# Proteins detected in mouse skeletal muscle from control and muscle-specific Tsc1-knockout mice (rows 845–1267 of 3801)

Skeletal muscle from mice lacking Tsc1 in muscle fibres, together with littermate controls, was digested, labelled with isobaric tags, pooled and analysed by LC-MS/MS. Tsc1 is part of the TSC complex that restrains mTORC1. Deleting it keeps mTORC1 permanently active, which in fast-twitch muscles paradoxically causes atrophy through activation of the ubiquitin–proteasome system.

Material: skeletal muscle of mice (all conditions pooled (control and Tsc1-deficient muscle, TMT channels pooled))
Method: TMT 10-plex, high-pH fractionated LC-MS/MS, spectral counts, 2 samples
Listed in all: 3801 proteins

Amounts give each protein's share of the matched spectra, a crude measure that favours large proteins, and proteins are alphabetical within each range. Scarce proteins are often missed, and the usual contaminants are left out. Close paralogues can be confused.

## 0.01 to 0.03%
Aamdc (Mth938 domain-containing protein); Abat (4-aminobutyrate aminotransferase, mitochondrial); Abcb7 (Iron-sulfur clusters transporter ABCB7, mitochondrial); Abcb8 (Mitochondrial potassium channel ATP-binding subunit); Abcc9 (ATP-binding cassette sub-family C member 9); Abcd3 (ATP-binding cassette sub-family D member 3); Abce1 (ATP-binding cassette sub-family E member 1); Abcf2 (ATP-binding cassette sub-family F member 2); Acot13 (Acyl-coenzyme A thioesterase 13); Acss2 (Acetyl-coenzyme A synthetase, cytoplasmic); Adhfe1 (Hydroxyacid-oxoacid transhydrogenase, mitochondrial); Adprh (ADP-ribosylhydrolase ARH1); Afdn (Afadin); Ahsa1 (Activator of 90 kDa heat shock protein ATPase homolog 1); Ahsg (Alpha-2-HS-glycoprotein); Aimp2 (Aminoacyl tRNA synthase complex-interacting multifunctional protein 2); Akap1 (A-kinase anchor protein 1, mitochondrial); Akap12 (A-kinase anchor protein 12); Akr1a1 (Aldo-keto reductase family 1 member A1); Akr7a2 (Aflatoxin B1 aldehyde reductase member 2); Alad (Delta-aminolevulinic acid dehydratase); Aldh5a1 (Succinate-semialdehyde dehydrogenase, mitochondrial); Aldh7a1 (Alpha-aminoadipic semialdehyde dehydrogenase); Ank2 (Ankyrin-2); Anpep (Aminopeptidase N); Anxa3 (Annexin A3).
Aoc3 (Amine oxidase [copper-containing] 3); Ap1g1 (AP-1 complex subunit gamma-1); Ap2a2 (AP-2 complex subunit alpha-2); Ap2b1 (AP-2 complex subunit beta); Ap2m1 (AP-2 complex subunit mu); Apoe (Apolipoprotein E); Apoh (Beta-2-glycoprotein 1); Aprt (Adenine phosphoribosyltransferase); Arfgap2 (ADP-ribosylation factor GTPase-activating protein 2); Arl6ip5 (PRA1 family protein 3); Arpc2 (Actin-related protein 2/3 complex subunit 2); Arpc3 (Actin-related protein 2/3 complex subunit 3); Art3 (Ecto-ADP-ribosyltransferase 3); As3mt (Arsenite methyltransferase); Atad1 (Outer mitochondrial transmembrane helix translocase); Atl2 (Atlastin-2); Atp2b1 (Plasma membrane calcium-transporting ATPase 1); Atp5f1e (ATP synthase F(1) complex subunit epsilon, mitochondrial); Atp5mf (ATP synthase F(0) complex subunit f, mitochondrial); Atp5mg (ATP synthase F(0) complex subunit g, mitochondrial); Atp5mk (ATP synthase F(0) complex subunit k, mitochondrial); Atp6v1c1 (V-type proton ATPase subunit C 1); Atxn10 (Ataxin-10); Atxn2 (Ataxin-2); Auh (Methylglutaconyl-CoA hydratase, mitochondrial); Bag2 (BAG family molecular chaperone regulator 2).
Bcam (Basal cell adhesion molecule); Bcap31 (B-cell receptor-associated protein 31); Bckdhb (2-oxoisovalerate dehydrogenase subunit beta, mitochondrial); Blvra (Biliverdin reductase A); Bnip3 (BCL2/adenovirus E1B 19 kDa protein-interacting protein 3); Bphl (Serine hydrolase BPHL); Ca1 (Carbonic anhydrase 1); Cacnb1 (Voltage-dependent L-type calcium channel subunit beta-1); Camk2d (Calcium/calmodulin-dependent protein kinase type II subunit delta); Camk2g (Calcium/calmodulin-dependent protein kinase type II subunit gamma); Cap1 (Adenylyl cyclase-associated protein 1); Capg (Macrophage-capping protein); Carnmt1 (Carnosine N-methyltransferase); Cavin3 (Caveolae-associated protein 3); Cdc37 (Hsp90 co-chaperone Cdc37); Cenpv (Centromere protein V); Ces1d (Carboxylesterase 1D); Clpx (ATP-dependent clpX-like chaperone, mitochondrial); Clu (Clusterin); Cmbl (Carboxymethylenebutenolidase homolog); Cmpk1 (UMP-CMP kinase); Cnbp (CCHC-type zinc finger nucleic acid binding protein); Cobl (Protein cordon-bleu); Col5a2 (Collagen alpha-2(V) chain); Col6a6 (Collagen alpha-6(VI) chain); Copb2 (Coatomer subunit beta').
Cops2 (COP9 signalosome complex subunit 2); Coq3 (Ubiquinone biosynthesis O-methyltransferase, mitochondrial); Coq5 (2-methoxy-6-polyprenyl-1,4-benzoquinol methylase, mitochondrial); Cox7a1 (Cytochrome c oxidase subunit 7A1, mitochondrial); Cox7b (Cytochrome c oxidase subunit 7B, mitochondrial); Cox7c (Cytochrome c oxidase subunit 7C, mitochondrial); Cpa3 (Mast cell carboxypeptidase A); Crk (Adapter molecule crk); Cryz (Quinone oxidoreductase); Csnk2a1 (Casein kinase II subunit alpha); Cspg4 (Chondroitin sulfate proteoglycan 4); Csrp1 (Cysteine and glycine-rich protein 1); Ctnna1 (Catenin alpha-1); Cul2 (Cullin-2); Cul3 (Cullin-3); Cul4a (Cullin-4A); Cyrib (CYFIP-related Rac1 interactor B); Ddost (Dolichyl-diphosphooligosaccharide--protein glycosyltransferase 48 kDa subunit); Ddx39b (Spliceosome RNA helicase Ddx39b); Dnaja3 (DnaJ homolog subfamily A member 3, mitochondrial); Dnajb5 (DnaJ homolog subfamily B member 5); Dnajc11 (DnaJ homolog subfamily C member 11); Dnm2 (Dynamin-2); Dpysl3 (Dihydropyrimidinase-related protein 3); Dusp29 (Dual specificity phosphatase 29); Dync1i2 (Cytoplasmic dynein 1 intermediate chain 2).
Dync1li1 (Cytoplasmic dynein 1 light intermediate chain 1); Efemp1 (EGF-containing fibulin-like extracellular matrix protein 1); Eif2s2 (Eukaryotic translation initiation factor 2 subunit 2); Eif2s3x (Eukaryotic translation initiation factor 2 subunit 3, X-linked); Eif3b (Eukaryotic translation initiation factor 3 subunit B); Eif3e (Eukaryotic translation initiation factor 3 subunit E); Eif3f (Eukaryotic translation initiation factor 3 subunit F); Eif3g (Eukaryotic translation initiation factor 3 subunit G); Eif3h (Eukaryotic translation initiation factor 3 subunit H); Eif3j1 (Eukaryotic translation initiation factor 3 subunit J-A); Eif4a1 (Eukaryotic initiation factor 4A-I); Eif5 (Eukaryotic translation initiation factor 5); Eif5b (Eukaryotic translation initiation factor 5B); Elob (Elongin-B); Eloc (Elongin-C); Eml1 (Echinoderm microtubule-associated protein-like 1); Eml2 (Echinoderm microtubule-associated protein-like 2); Endog (Endonuclease G, mitochondrial); Epdr1 (Mammalian ependymin-related protein 1); Ephx1 (Epoxide hydrolase 1); Eps15l1 (Epidermal growth factor receptor substrate 15-like 1); Esyt2 (Extended synaptotagmin-2); Fahd1 (Oxaloacetate tautomerase FAHD1, mitochondrial); Fahd2a (Oxaloacetate tautomerase Fahd2a, mitochondrial); FAM120A (Constitutive coactivator of PPAR-gamma-like protein 1); Fam162a (Protein FAM162A).
Fbln5 (Fibulin-5); Fbn2 (Fibrillin-2); Fbp2 (Fructose-1,6-bisphosphatase isozyme 2); Fbxo40 (F-box only protein 40); Fech (Ferrochelatase, mitochondrial); Fgg (Fibrinogen gamma chain); Fhod1 (FH1/FH2 domain-containing protein 1); Fkbp1a (Peptidyl-prolyl cis-trans isomerase FKBP1A); Flii (Protein flightless-1 homolog); Flot1 (Flotillin-1); Flot2 (Flotillin-2); Fubp1 (Far upstream element-binding protein 1); Fundc2 (FUN14 domain-containing protein 2); G3bp2 (Ras GTPase-activating protein-binding protein 2); Gcdh (Glutaryl-CoA dehydrogenase, mitochondrial); Gfm2 (Ribosome-releasing factor 2, mitochondrial); Glod4 (Glyoxalase domain-containing protein 4); Golga3 (Golgin subfamily A member 3); Gorasp2 (Golgi reassembly-stacking protein 2); Gpd1l (Glycerol-3-phosphate dehydrogenase 1-like protein); Gphn (Gephyrin); Gpx4 (Phospholipid hydroperoxide glutathione peroxidase GPX4); Grb2 (Growth factor receptor-bound protein 2); Grhpr (Glyoxylate reductase/hydroxypyruvate reductase); Gsr (Glutathione reductase, mitochondrial); Gsta4 (Glutathione S-transferase A4).
Gstm5 (Glutathione S-transferase Mu 5); Gstz1 (Maleylacetoacetate isomerase); H1-0 (Histone H1.0); H1-5 (Histone H1.5); Hagh (Hydroxyacylglutathione hydrolase, mitochondrial); Hccs (Holocytochrome c-type synthase); Hdgf (Hepatoma-derived growth factor); Hint1 (Adenosine 5'-monophosphoramidase HINT1); Hint2 (Adenosine 5'-monophosphoramidase HINT2); Hk1 (Hexokinase-1); Hnrnpa1 (Heterogeneous nuclear ribonucleoprotein A1); Hnrnpab (Heterogeneous nuclear ribonucleoprotein A/B); Hnrnpc (Heterogeneous nuclear ribonucleoproteins C1/C2); Hnrnpl (Heterogeneous nuclear ribonucleoprotein L); Hnrnpul2 (Heterogeneous nuclear ribonucleoprotein U-like protein 2); Homer1 (Homer protein homolog 1); Homer2 (Homer protein homolog 2); Hp1bp3 (Heterochromatin protein 1-binding protein 3); Hsd17b8 ((3R)-3-hydroxyacyl-CoA dehydrogenase); Hspb2 (Heat shock protein beta-2); Hspb8 (Heat shock protein beta-8); Hyou1 (Hypoxia up-regulated protein 1); Impdh2 (Inosine-5'-monophosphate dehydrogenase 2); Inpp1 (Inositol polyphosphate 1-phosphatase); Itih1 (Inter-alpha-trypsin inhibitor heavy chain H1); Itih4 (Inter alpha-trypsin inhibitor, heavy chain 4).
Kif1b (Kinesin-like protein KIF1B); Kpna3 (Importin subunit alpha-4); Kyat3 (Kynurenine--oxoglutarate transaminase 3); L2hgdh (L-2-hydroxyglutarate dehydrogenase, mitochondrial); Lasp1 (LIM and SH3 domain protein 1); Lcp1 (Plastin-2); Lims1 (LIM and senescent cell antigen-like-containing domain protein 1); Lmo7 (LIM domain only 7); Lnpk (Endoplasmic reticulum junction formation protein lunapark); Lpl (Lipoprotein lipase); Lrrc47 (Leucine-rich repeat-containing protein 47); Ltbp4 (Latent-transforming growth factor beta-binding protein 4); Lypla1 (Acyl-protein thioesterase 1); Maob (Amine oxidase [flavin-containing] B); Map2k1 (Dual specificity mitogen-activated protein kinase kinase 1); Map2k4 (Dual specificity mitogen-activated protein kinase kinase 4); Map3k20 (Mitogen-activated protein kinase kinase kinase 20); Map7d1 (MAP7 domain-containing protein 1); Mapk1 (Mitogen-activated protein kinase 1); Mapk12 (Mitogen-activated protein kinase 12); Mapk14 (Mitogen-activated protein kinase 14); Mapkapk2 (MAP kinase-activated protein kinase 2); Mapre3 (Microtubule-associated protein RP/EB family member 3); Mars1 (Methionine--tRNA ligase, cytoplasmic); Mcu (Calcium uniporter protein, mitochondrial); Mdp1 (Magnesium-dependent phosphatase 1).
Me3 (NADP-dependent malic enzyme, mitochondrial); Mecr (Enoyl-[acyl-carrier-protein] reductase, mitochondrial); Metap2 (Methionine aminopeptidase 2); Mgll (Monoglyceride lipase); Micos13 (MICOS complex subunit MIC13); Mif (Macrophage migration inhibitory factor); Mlip (Muscular LMNA-interacting protein); Mpst (3-mercaptopyruvate sulfurtransferase); Mrpl11 (Large ribosomal subunit protein uL11m); Mrpl19 (Large ribosomal subunit protein bL19m); Mrpl37 (Large ribosomal subunit protein mL37); Mrpl39 (Large ribosomal subunit protein mL39); Mrpl40 (Large ribosomal subunit protein mL40); Mrps22 (Small ribosomal subunit protein mS22); Mrps27 (Small ribosomal subunit protein mS27); Mrps30 (Large ribosomal subunit protein mL65); Mrps31 (Small ribosomal subunit protein mS31); Mrps9 (Small ribosomal subunit protein uS9m); Mrrf (Ribosome-recycling factor, mitochondrial); mt-Nd2 (NADH-ubiquinone oxidoreductase chain 2); Mtarc2 (Mitochondrial amidoxime reducing component 2); Mtdh (Protein LYRIC); Mtnd1 (NADH-ubiquinone oxidoreductase chain 1); Mtx1 (Metaxin-1); Mtx2 (Metaxin-2); Mybbp1a (Myb-binding protein 1A).
Myl6 (Myosin light polypeptide 6); Myl9 (Myosin regulatory light polypeptide 9); Myoz3 (Myozenin-3); Napg (Gamma-soluble NSF attachment protein); Naxd (ATP-dependent (S)-NAD(P)H-hydrate dehydratase); Naxe (NAD(P)H-hydrate epimerase); Nceh1 (Neutral cholesterol ester hydrolase 1); Ndufa3 (NADH dehydrogenase [ubiquinone] 1 alpha subcomplex subunit 3); Ndufb11 (NADH dehydrogenase [ubiquinone] 1 beta subcomplex subunit 11, mitochondrial); Ndufb3 (NADH dehydrogenase [ubiquinone] 1 beta subcomplex subunit 3); Ndufb4 (NADH dehydrogenase [ubiquinone] 1 beta subcomplex subunit 4); Ndufv3 (NADH dehydrogenase [ubiquinone] flavoprotein 3, mitochondrial); Nefh (Neurofilament heavy polypeptide); Nfs1 (Cysteine desulfurase); Niban1 (Protein Niban 1); Nid2 (Nidogen-2); Nit2 (Omega-amidase NIT2); Nln (Neurolysin, mitochondrial); Nlrx1 (NLR family member X1); Nol3 (Nucleolar protein 3); Nomo1 (BOS complex subunit NOMO1); Nono (Non-POU domain-containing octamer-binding protein); Nploc4 (Nuclear protein localization protein 4 homolog); Nrdc (Nardilysin); Nsf (Vesicle-fusing ATPase); Pabpc1 (Polyadenylate-binding protein 1).
Pafah1b1 (Platelet-activating factor acetylhydrolase IB subunit beta); Paics (Bifunctional phosphoribosylaminoimidazole carboxylase/phosphoribosylaminoimidazole succinocarboxamide synthetase); Palld (Palladin); Pcbp2 (Poly(rC)-binding protein 2); Pcolce (Procollagen C-endopeptidase enhancer 1); Pcyt2 (Ethanolamine-phosphate cytidylyltransferase); Pdap1 (28 kDa heat- and acid-stable phosphoprotein); Pdp1 ([Pyruvate dehydrogenase [acetyl-transferring]]-phosphatase 1, mitochondrial); Perm1 (PGC-1 and ERR-induced regulator in muscle protein 1); Pfdn2 (Prefoldin subunit 2); Pgam1 (Phosphoglycerate mutase 1); Pgam5 (Serine/threonine-protein phosphatase PGAM5, mitochondrial); Pgls (6-phosphogluconolactonase); Phkg1 (Phosphorylase b kinase gamma catalytic chain, skeletal muscle/heart isoform); Pitpna (Phosphatidylinositol transfer protein alpha isoform); Plg (Plasminogen); Plin1 (Perilipin-1); Plpbp (Pyridoxal phosphate homeostasis protein); Pm20d2 (Xaa-Arg dipeptidase); Pmpcb (Mitochondrial-processing peptidase subunit beta); Por (NADPH--cytochrome P450 reductase); Ppib (Peptidyl-prolyl cis-trans isomerase B); Ppid (Peptidyl-prolyl cis-trans isomerase D); Ppif (Peptidyl-prolyl cis-trans isomerase F, mitochondrial); Ppm1a (Protein phosphatase 1A); Ppp1r7 (Protein phosphatase 1 regulatory subunit 7).
Ppp2r5a (Serine/threonine-protein phosphatase 2A 56 kDa regulatory subunit alpha isoform); Ppp3ca (Protein phosphatase 3 catalytic subunit alpha); Ppp5c (Serine/threonine-protein phosphatase 5); Prkcq (Protein kinase C theta type); Prmt1 (Protein arginine N-methyltransferase 1); Prpf8 (Pre-mRNA-processing-splicing factor 8); Prph (Peripherin); Prxl2a (Peroxiredoxin-like 2A); Psma2 (Proteasome subunit alpha type-2); Psma3 (Proteasome subunit alpha type-3); Psma4 (Proteasome subunit alpha type-4); Psmb2 (Proteasome subunit beta type-2); Psmb4 (Proteasome subunit beta type-4); Psmb5 (Proteasome subunit beta type-5); Psmb7 (Proteasome subunit beta type-7); Psmd14 (26S proteasome non-ATPase regulatory subunit 14); Psmd7 (26S proteasome non-ATPase regulatory subunit 7); Psmd8 (26S proteasome non-ATPase regulatory subunit 8); Ptcd3 (Small ribosomal subunit protein mS39); Ptpn11 (Tyrosine-protein phosphatase non-receptor type 11); Pura (Transcriptional activator protein Pur-alpha); Pygb (Glycogen phosphorylase, brain form); Rab14 (Ras-related protein Rab-14); Rab18 (Ras-related protein Rab-18); Rab1b (Ras-related protein Rab-1B); Rab5a (Ras-related protein Rab-5A).
Rabggta (Geranylgeranyl transferase type-2 subunit alpha); Rac1 (Ras-related C3 botulinum toxin substrate 1); Rad23b (UV excision repair protein RAD23 homolog B); Ran (GTP-binding nuclear protein Ran); Rap1b (Ras-related protein Rap-1b); Rhoa (Transforming protein RhoA); Rmdn1 (Regulator of microtubule dynamics protein 1); Rnf123 (E3 ubiquitin-protein ligase RNF123); Rock2 (Rho-associated protein kinase 2); Rpl14 (Large ribosomal subunit protein eL14); Rpl15 (Large ribosomal subunit protein eL15); Rpl17 (Large ribosomal subunit protein uL22); Rpl18 (Large ribosomal subunit protein eL18); Rpl18a (Large ribosomal subunit protein eL20); Rpl19 (Large ribosomal subunit protein eL19); Rpl21 (Large ribosomal subunit protein eL21); Rpl23 (Large ribosomal subunit protein uL14); Rpl26 (Large ribosomal subunit protein uL24); Rpl27a (Large ribosomal subunit protein uL15); Rpl28 (Large ribosomal subunit protein eL28); Rpl30 (Large ribosomal subunit protein eL30); Rpl31 (Large ribosomal subunit protein eL31); Rpl32 (Large ribosomal subunit protein eL32); Rpl35a (Large ribosomal subunit protein eL33); Rpl9 (Large ribosomal subunit protein uL6); Rpn2 (Dolichyl-diphosphooligosaccharide--protein glycosyltransferase subunit 2).
Rps11 (Small ribosomal subunit protein uS17); Rps12 (Small ribosomal subunit protein eS12); Rps15a (Small ribosomal subunit protein uS8); Rps17 (Small ribosomal subunit protein eS17); Rps25 (Small ribosomal subunit protein eS25); Rps28 (Small ribosomal subunit protein eS28); Rps5 (Small ribosomal subunit protein uS7); Rps7 (Small ribosomal subunit protein eS7); Rras (Ras-related protein R-Ras); Rtn4ip1 (NAD(P)H oxidoreductase RTN4IP1, mitochondrial); S100a11 (Protein S100-A11); S100a6 (Protein S100-A6); Sacm1l (Phosphatidylinositol-3-phosphatase SAC1); Samhd1 (Deoxynucleoside triphosphate triphosphohydrolase SAMHD1); Sar1b (Small COPII coat GTPase SAR1B); Sec22b (Vesicle-trafficking protein SEC22b); Septin2 (Septin-2); Septin9 (Septin-9); Serpina1a (Alpha-1-antitrypsin 1-1); Serpina1d (Alpha-1-antitrypsin 1-4); Sf3b1 (Splicing factor 3B subunit 1); Sfpq (Splicing factor, proline- and glutamine-rich); Sgta (Small glutamine-rich tetratricopeptide repeat-containing protein alpha); Sh3glb1 (Endophilin-B1); Skp1 (S-phase kinase-associated protein 1); Slc16a1 (Monocarboxylate transporter 1).
Slc25a31 (ADP/ATP translocase 4); Smpx (Small muscular protein); Snrnp200 (U5 small nuclear ribonucleoprotein 200 kDa helicase); Snx2 (Sorting nexin-2); Snx5 (Sorting nexin-5); Sorbs2 (Sorbin and SH3 domain-containing protein 2); Spart (Spartin); Srp54 (Signal recognition particle subunit SRP54); Srp68 (Signal recognition particle subunit SRP68); Srsf1 (Serine/arginine-rich splicing factor 1); Ssb (Lupus La protein homolog); Ssbp1 (Single-stranded DNA-binding protein, mitochondrial); Stom (Stomatin); Strn3 (Striatin-3); Sugt1 (Protein SGT1 homolog); Sun2 (SUN domain-containing protein 2); Surf4 (Surfeit locus protein 4); Sync (Syncoilin); Syne1 (Nesprin-1); Taco1 (Translational activator of cytochrome c oxidase 1); Tardbp (TAR DNA-binding protein 43); Tars3 (Threonine--tRNA ligase 2, cytoplasmic); Tfam (Transcription factor A, mitochondrial); Tgfbi (Transforming growth factor-beta-induced protein ig-h3); Tigar (Fructose-2,6-bisphosphatase TIGAR); Timm50 (Mitochondrial import inner membrane translocase subunit TIM50).
Tmed10 (Transmembrane emp24 domain-containing protein 10); Tmem38a (Trimeric intracellular cation channel type A); Tmem65 (Transmembrane protein 65); Tmpo (Lamina-associated polypeptide 2, isoforms beta/delta/epsilon/gamma); Tnxb (Tenascin XB); Tom1 (Target of Myb1 membrane trafficking protein); Tpr (Nucleoprotein TPR); Trim28 (Transcription intermediary factor 1-beta); Tsfm (Elongation factor Ts, mitochondrial); Tst (Thiosulfate sulfurtransferase); Ttc38 (Tetratricopeptide repeat protein 38); Ttr (Transthyretin); Tuba8 (Tubulin alpha-8 chain); Txn (Thioredoxin); Txnl1 (Thioredoxin-like protein 1); Txnrd1 (Thioredoxin reductase 1, cytoplasmic); Uap1l1 (UDP-N-acetylhexosamine pyrophosphorylase-like protein 1); Uba3 (NEDD8-activating enzyme E1 catalytic subunit); Ubap2l (Ubiquitin-associated protein 2-like); Ube2m (NEDD8-conjugating enzyme Ubc12); Ube2v1 (Ubiquitin-conjugating enzyme E2 variant 1); Uchl1 (Ubiquitin carboxyl-terminal hydrolase isozyme L1); Uchl3 (Ubiquitin carboxyl-terminal hydrolase isozyme L3); Ucp3 (Putative mitochondrial transporter UCP3); Ufd1 (Ubiquitin recognition factor in ER-associated degradation protein 1); Usp4 (Ubiquitin carboxyl-terminal hydrolase 4).
Vbp1 (Prefoldin subunit 3); Vps26a (Vacuolar protein sorting-associated protein 26A); Xdh (Xanthine dehydrogenase/oxidase); Xpo1 (Exportin-1); Ybx3 (Y-box-binding protein 3); Ywhab (14-3-3 protein beta/alpha); Ywhaq (14-3-3 protein theta).